# PP_0893 (ThiJ/PfpI family protein) in Pseudomonas putida

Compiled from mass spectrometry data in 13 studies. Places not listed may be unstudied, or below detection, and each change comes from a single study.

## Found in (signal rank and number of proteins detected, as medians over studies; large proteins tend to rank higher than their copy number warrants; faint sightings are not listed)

- cultured cells [rank 770 of 2000 (13 studies, middle half 600 to 940)]

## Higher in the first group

- Pseudomonas putida KT2440 CRISPRi strains engineered for isoprenol production; CRISPRi PP_0812+PP_0813+PP_4189 vs control strain: 1.7-fold (n=3)

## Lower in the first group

- engineered Pseudomonas putida KT2440 strain grown in M9 minimal medium; L-malate added to D-alanine vs D-alanine alone: 5.8-fold (n=3)
- Pseudomonas putida KT2440 strain HGL0500 cultured in M9 glucose medium; isoprenol vs no isoprenol: 1.7-fold (n=3)
- Pseudomonas putida KT2440 engineered strain 2595; 48 h vs 8 h in deepwell plates: 1.8-fold (n=3)
- Pseudomonas putida KT2440 cells; 0.5 uM PQQ vs DMSO, start-phase culture: 1.6-fold (n=4)
- genome-reduced Pseudomonas putida KT2440 SEM1.4 cells grown on acetate minimal medium; acetate-evolved clone vs parental strain, both grown in 100 mM acetate: 4.7-fold (n=4)
- genome-reduced Pseudomonas putida KT2440 SEM1.4 cells grown on acetate minimal medium; gacA E197K and fabB L77P double mutant vs parental strain, both grown in 100 mM acetate: 4.1-fold (n=4)